Danio rerio tbl3 (Transducin beta-like protein 3) [Q5U3Q5]

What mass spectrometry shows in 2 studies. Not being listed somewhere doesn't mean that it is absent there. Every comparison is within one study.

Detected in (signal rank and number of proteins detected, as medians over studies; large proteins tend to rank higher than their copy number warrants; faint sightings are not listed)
  PAC2 cells — no. 1900 of 6400 (1 study)
  larval trunk — no. 2900 of 6800 (1 study)

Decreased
  day 28 (late stationary phase) vs day 4 (early exponential phase) [zebrafish PAC2 embryonic cell line cultured cells]: 1.7× (n=3)
  day 18 (early stationary phase) vs day 7 (mid-exponential phase) [zebrafish PAC2 embryonic cell line cultured cells]: 1.7× (n=3)